Title: Igfbp4 (Insulin-like growth factor-binding protein 4) in Rattus norvegicus [P21744]

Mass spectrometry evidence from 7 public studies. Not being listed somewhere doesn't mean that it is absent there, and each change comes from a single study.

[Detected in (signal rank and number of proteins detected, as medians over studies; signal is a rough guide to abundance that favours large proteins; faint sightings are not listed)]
- cerebrospinal fluid | #340 of 990 (1 study)
- glomerulus | #2200 of 6200 (1 study)
- kidney tubules | #2300 of 5900 (1 study)
- primitive heart tube | #4900 of 7100 (1 study)
- bone marrow mesenchymal stromal cells | #5100 of 7300 (1 study)

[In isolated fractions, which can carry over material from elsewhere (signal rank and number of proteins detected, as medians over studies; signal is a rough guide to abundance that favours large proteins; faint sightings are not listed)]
- C6 cells, culture medium | #73 of 630 (1 study)

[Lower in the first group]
- 7-day myotubes vs undifferentiated myoblasts, in membrane-enriched fraction of rat L6 myoblast cell line differentiated into myotubes: 1.9-fold (n=3)

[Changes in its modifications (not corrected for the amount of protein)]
- S251 phosphorylation (P21744): aripiprazole vs untreated, in differentiated rat L6 myotubes: quantified only in aripiprazole (n=4)